# Pleurotus ostreatus Transmembrane proteins 14C-domain-containing protein (PLEOSDRAFT_1057387) [A0A067NS34]

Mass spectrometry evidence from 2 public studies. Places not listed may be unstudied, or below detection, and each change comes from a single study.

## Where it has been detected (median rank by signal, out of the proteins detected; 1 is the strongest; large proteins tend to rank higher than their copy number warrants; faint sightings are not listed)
cultured cells	no. 2000 of 3900 (1 study)

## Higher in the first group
xylose only vs glucose only as carbon source — Pleurotus ostreatus mycelium grown in submerged culture — 1.5-fold (n=2)
30% glucose/70% xylose vs glucose only as carbon source — Pleurotus ostreatus mycelium grown in submerged culture — 1.6-fold (n=2)